## (thale cress) hypothetical protein (At1g11090), Arabidopsis thaliana

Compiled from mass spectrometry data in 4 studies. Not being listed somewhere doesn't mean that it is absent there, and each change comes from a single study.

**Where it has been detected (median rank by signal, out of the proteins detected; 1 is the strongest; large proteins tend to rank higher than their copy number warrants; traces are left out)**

  root | no. 1500 of 7600 (3 studies, 1500 to 4400)
  shoot | no. 3100 of 6100 (2 studies, 2000 to 4100)
  whole plant | no. 6600 of 10000 (1 study)